Mus musculus ATP-dependent Clp protease proteolytic subunit, mitochondrial (Clpp) (entries 1 to 189 of 379)

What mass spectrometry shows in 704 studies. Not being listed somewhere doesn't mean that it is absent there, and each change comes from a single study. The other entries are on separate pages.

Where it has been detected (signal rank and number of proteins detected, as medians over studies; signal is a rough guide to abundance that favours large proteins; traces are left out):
• sperm: #300 of 4200 (3 studies, 190 to 1000)
• orthotopic ovarian tumor: #140 of 930 (1 study)
• adipose tissue: #560 of 6500 (1 study)
• primary neurons: #780 of 9200 (1 study)
• type II pneumocytes: #360 of 1600 (1 study)
• pluripotent stem cells: #740 of 7000 (1 study)
• hematopoietic progenitor cells: #820 of 6600 (1 study)
• Hepa 1-6 cells: #810 of 6100 (2 studies, 730 to 880)
• colon (Mus musculus with Citrobacter rodentium): #750 of 4700 (1 study)
• spermatogonia: #850 of 5900 (2 studies, 830 to 870)
• intestinal epithelial cells: #970 of 7300 (1 study)
• Neuro-2a cells: #850 of 5200 (4 studies, 730 to 1100)
• kidney tubules: #920 of 6100 (2 studies, 800 to 1000)
• circle of Willis: #750 of 4000 (1 study)
• brown adipose tissue: #760 of 3800 (12 studies, middle half 680 to 900)
• cardiomyocytes: #490 of 1600 (4 studies, 70 to 670)
• astrocytes: #1000 of 6800 (2 studies, 430 to 1700)
• RIL-175 cells: #560 of 1900 (1 study)
• KP-1 cells: #780 of 3600 (1 study)
• hepatoma cells: #1200 of 8600 (1 study)
• right ventricle: #910 of 4800 (4 studies, 580 to 3200)
• primary hepatocytes: #940 of 4900 (2 studies, 830 to 1000)
• pancreatic cancer cells: #1100 of 7100 (1 study)
• gonadal adipose tissue: #1100 of 6400 (1 study)
• left ventricle: #930 of 4700 (6 studies, 560 to 3000)
• pancreatic islets: #1000 of 5700 (6 studies, 580 to 3300)
• spermatocytes: #1100 of 7000 (1 study)
• muscle: #820 of 3500 (1 study)
• Y1 cells: #800 of 3400 (1 study)
• neuroblastoma tumor: #1300 of 8200 (2 studies, 670 to 1900)
• KPK cells: #860 of 3700 (1 study)
• brain endothelial cells: #1000 of 4900 (4 studies, 690 to 1700)
• lung adenocarcinoma cells: #1100 of 5500 (1 study)
• oocytes: #910 of 3700 (3 studies, 670 to 1600)
• heart infarct border zone: #820 of 2900 (1 study)
• fetal liver HSPCs: #940 of 3800 (1 study)
• reprogrammed hepatocytes: #970 of 3800 (1 study)
• stomach: #1400 of 7700 (3 studies, 1200 to 2000)
• BV-2 cells: #1200 of 6000 (5 studies, 970 to 2100)
• large intestine: #1400 of 7300 (1 study)
• liver-recruited macrophages: #1100 of 4600 (1 study)
• kidney: #1100 of 4800 (28 studies, middle half 910 to 1300)
• embryonic cerebral cortex: #1300 of 6200 (2 studies, 1100 to 1400)
• GT1-7 cells: #990 of 3700 (1 study)
• liver: #1100 of 4800 (88 studies, middle half 970 to 1300)
• kidney medullary cells: #1100 of 4200 (1 study)
• colon epithelial cells: #1200 of 4700 (5 studies, 820 to 1500)
• CGR8 cells: #1300 of 6000 (1 study)
• cardiac outflow tract: #1400 of 6200 (1 study)
• colon epithelium (Mus musculus with Citrobacter rodentium): #1400 of 6300 (1 study)
• small cell lung cancer cells: #1300 of 5700 (1 study)
• heart: #1000 of 3400 (34 studies, middle half 830 to 1200)
• gastric epithelial cells: #1200 of 4400 (1 study)
• lung fibroblasts: #1500 of 7100 (1 study)
• pancreatic epithelial cells: #1300 of 5400 (1 study)
• hypothalamus: #1100 of 3900 (9 studies, middle half 1000 to 1200)
• heart left ventricle: #940 of 2900 (7 studies, 730 to 3600)
• pancreas: #1500 of 7000 (3 studies, 1100 to 1600)
• hepatocytes: #1100 of 3900 (5 studies, 380 to 1500)
• proximal colon: #1400 of 5900 (1 study)
• distal colon: #1400 of 6000 (1 study)
• Purkinje cells: #920 of 2600 (1 study)
• retinal progenitor cells: #1200 of 4700 (1 study)
• BMA3.1A7 cells: #1300 of 5500 (1 study)
• prostate: #1000 of 3100 (2 studies, 950 to 1100)
• diaphragm: #1400 of 6100 (1 study)
• IMG microglial cells: #1600 of 7700 (2 studies, 1200 to 2000)
• trachea: #660 of 1300 (1 study)
• kidney (Mus musculus with Mouse kidney parvovirus): #850 of 2100 (1 study)
• mIMCD-3 cells: #1300 of 5100 (2 studies, 620 to 2000)
• left atrium: #1400 of 5500 (1 study)
• cortical neurons: #1400 of 5500 (7 studies, 880 to 2100)
• pancreatic cancer organoids: #1300 of 5100 (1 study)
• J774A.1 cells: #1400 of 5900 (1 study)
• renal proximal tubule cells: #850 of 2000 (1 study)
• EpH4 cells: #800 of 1800 (1 study)
• AML12 cells: #1200 of 4100 (3 studies, 1200 to 1700)
• 3T3-L1 adipocytes: #1000 of 3000 (1 study)
• sublingual gland: #1200 of 3900 (1 study)
• ileum: #1500 of 6100 (1 study)
• right atrium: #1400 of 5500 (1 study)
• LM3 cells: #1500 of 5800 (1 study)
• embryonic stem cells: #1400 of 5000 (25 studies, middle half 1100 to 1600)
• extensor digitorum longus muscle: #1100 of 3400 (2 studies, 950 to 1300)
• soleus muscle: #1300 of 4500 (6 studies, 1000 to 1600)
• submandibular gland: #1200 of 3900 (1 study)
• leukemia stem cells: #1600 of 6100 (2 studies, 930 to 2200)
• Th17 cells: #1400 of 4600 (2 studies, 1100 to 1600)
• quadriceps muscle: #1400 of 4700 (2 studies, 570 to 2200)
• skeletal muscle fibers: #870 of 1800 (1 study)
• Hoxb8 progenitor cells: #1400 of 4800 (1 study)
• kidney cortex: #850 of 1700 (2 studies, 600 to 1100)
• RAW264.7 cells: #1500 of 5100 (4 studies, 1200 to 1900)
• morula: #1300 of 4300 (2 studies, 910 to 1800)
• C2C12 myotubes: #1300 of 3800 (3 studies, 810 to 2100)
• ovary: #1700 of 6900 (2 studies, 880 to 2500)
• fibroblasts: #1700 of 6400 (2 studies, 1500 to 1800)
• MIN6 cells: #1600 of 5600 (2 studies, 1200 to 1900)
• iKras PDAC cells: #1500 of 5100 (1 study)
• gonadal white adipocytes: #1800 of 7600 (1 study)
• splenic red pulp macrophages: #1700 of 6400 (1 study)
• ventral tegmental area: #1200 of 3200 (1 study)
• marginal zone B cells: #1500 of 4900 (1 study)
• round spermatids: #1700 of 6100 (2 studies, 1600 to 1700)
• splenic marginal zone B cells: #1500 of 4900 (1 study)
• mixed forebrain culture: #1200 of 3300 (1 study)
• rectus femoris muscle: #1100 of 2700 (1 study)
• primary myoblasts: #1500 of 5000 (2 studies, 1400 to 1600)
• MPC3 cells: #1100 of 2500 (1 study)
• blastocyst: #1400 of 4300 (4 studies, 1200 to 1500)
• activated B cells: #1900 of 7800 (2 studies, 1800 to 2000)
• olfactory bulb: #1300 of 3600 (3 studies, 880 to 3300)
• peritoneal exudate cells: #1500 of 4700 (1 study)
• neural retina: #1700 of 6200 (2 studies, 1400 to 2000)
• embryonic fibroblasts: #1500 of 4800 (26 studies, middle half 1100 to 1900)
• peritoneal mast cells: #1500 of 4700 (1 study)
• calvarial osteoblasts: #1500 of 4800 (1 study)
• blood progenitor cells: #2000 of 8300 (1 study)
• intestine: #1900 of 7600 (3 studies, 1900 to 4100)
• small intestine epithelium: #1400 of 4200 (2 studies, 910 to 2000)
• Hoxb8-derived macrophages: #1600 of 5100 (2 studies, 1500 to 1700)
• MII oocytes: #1600 of 5200 (3 studies, 1500 to 2000)
• subcutaneous white adipose tissue: #1800 of 6100 (3 studies, 1200 to 2300)
• E0771 cells: #1800 of 6000 (1 study)
• oocytes and preimplantation embryos: #1200 of 2600 (1 study)
• CD8+ T cells: #1900 of 6700 (12 studies, middle half 1500 to 2100)
• spleen: #1800 of 6300 (12 studies, middle half 1600 to 2600)
• Pfa1 cells: #1500 of 4100 (1 study)
• visceral adipose tissue: #1800 of 6300 (2 studies, 1400 to 2200)
• LLC cells: #1700 of 5500 (1 study)
• cortical thymic epithelial cells: #1300 of 2900 (1 study)
• immortalized macrophages: #1400 of 3400 (2 studies, 830 to 1900)
• bone marrow-derived dendritic cells (Mus musculus with Murine coronavirus): #1200 of 2600 (1 study)
• alveolar type 2 cells: #1400 of 3700 (1 study)
• cerebellum: #1700 of 5500 (9 studies, middle half 1400 to 1900)
• C2C12 myoblasts: #970 of 1700 (1 study)
• cerebral cortex: #1600 of 4800 (12 studies, middle half 1500 to 1800)
• skeletal muscle: #1400 of 3600 (11 studies, middle half 1200 to 2100)
• bone marrow-derived dendritic cells: #1300 of 2900 (2 studies, 1000 to 1500)
• late 2-cell embryo: #1700 of 5200 (2 studies, 1600 to 1800)
• cortical neurons (Mus musculus with West Nile virus): #1600 of 4800 (1 study)
• Paneth cells (Mus musculus with Salmonella enterica): #1600 of 4600 (1 study)
• monocytic MDSCs: #1000 of 1900 (1 study)
• pulmonary artery smooth muscle cells: #1100 of 2200 (1 study)
• small intestine: #1800 of 6000 (2 studies, 1400 to 2300)
• Paneth cells: #1600 of 4600 (1 study)
• intestinal organoids: #1600 of 4600 (3 studies, 1600 to 2100)
• peritoneal macrophages: #2000 of 6800 (1 study)
• activated splenocytes: #1700 of 5000 (1 study)
• colon absorptive progenitor cells: #970 of 1600 (1 study)
• midbrain: #1700 of 5100 (1 study)
• colon: #1500 of 3900 (9 studies, middle half 1100 to 1600)
• natural killer cells: #1600 of 4600 (2 studies, 1100 to 2200)
• colon enterocytes: #940 of 1500 (1 study)
• brain: #1800 of 5400 (37 studies, middle half 1600 to 2100)
• ML-1 cells: #2000 of 7000 (1 study)
• TtT/GF cells: #1100 of 2000 (1 study)
• hippocampus: #1600 of 4400 (38 studies, middle half 1400 to 1900)
• neural stem cells: #1500 of 3600 (4 studies, 720 to 2100)
• NIH-3T3 cells: #1700 of 4900 (7 studies, 1100 to 2300)
• CT26 cells: #1200 of 2100 (1 study)
• B cells: #1900 of 6000 (3 studies, 1300 to 3000)
• NCU10K cells: #1500 of 3600 (1 study)
• somites: #2200 of 7500 (1 study)
• subcutaneous adipose tissue: #2000 of 6200 (2 studies, 1900 to 2100)
• Pfa1 embryonic fibroblasts: #1300 of 2800 (1 study)
• lacrimal gland: #970 of 1500 (1 study)
• hippocampal neurons: #2200 of 7300 (2 studies, 2000 to 2400)
• head: #1900 of 5800 (1 study)
• CD4+ T cells: #2200 of 7100 (7 studies, 1700 to 3300)
• spinal cord neural stem cells: #1900 of 5400 (1 study)
• lung: #2000 of 5800 (17 studies, middle half 1700 to 2800)
• B16-F10 cells: #2200 of 7400 (1 study)
• medial forebrain bundle: #1000 of 1500 (1 study)
• lymph node fibroblastic reticular cells: #1400 of 2800 (1 study)
• prefrontal cortex: #2100 of 6200 (3 studies, 1600 to 2400)
• jejunum: #1900 of 5400 (3 studies, 1200 to 2000)
• microglia: #1900 of 5200 (9 studies, middle half 1600 to 2700)
• C2C12 cells: #2000 of 6100 (2 studies, 1500 to 2600)
• gastruloids: #1900 of 5000 (1 study)
• pre-B cells: #1400 of 3000 (2 studies, 1300 to 1600)
• flexor digitorum brevis muscle: #1100 of 1700 (1 study)
• Ba/F3 cells: #1900 of 4900 (3 studies, 1600 to 2100)
• sciatic nerve: #2200 of 6700 (4 studies, 1900 to 3100)
• ventral mesencephalon: #1000 of 1500 (1 study)
• 4-cell embryo: #1600 of 3600 (2 studies, 1300 to 1900)
• epididymal white adipose tissue: #1800 of 4800 (5 studies, 1100 to 2600)
• late 1-cell embryo: #1900 of 5200 (2 studies, 1900 to 2000)
• anterior presomitic mesoderm: #2300 of 7500 (1 study)